== Slc38a1 Sodium-coupled neutral amino acid symporter 1, Rattus norvegicus ==

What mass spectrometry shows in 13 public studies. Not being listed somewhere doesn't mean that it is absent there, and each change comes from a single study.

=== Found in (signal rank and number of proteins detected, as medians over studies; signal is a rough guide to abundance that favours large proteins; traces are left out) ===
• submandibular gland [#160 of 4700 (1 study)]
• trigeminal ganglion [#670 of 4800 (1 study)]
• spinal cord [#1700 of 5500 (2 studies, 750 to 2600)]
• lateral septum [#1700 of 3800 (1 study)]
• frontal cortex [#2700 of 6700 (1 study)]
• cultured neuronal cells [#3300 of 6300 (1 study)]
• primitive heart tube [#4000 of 7100 (1 study)]
• brain [#3700 of 5800 (2 studies, 2400 to 5000)]
• heart primordium [#4300 of 7200 (1 study)]
• hippocampus [#4600 of 8000 (3 studies, 2700 to 5000)]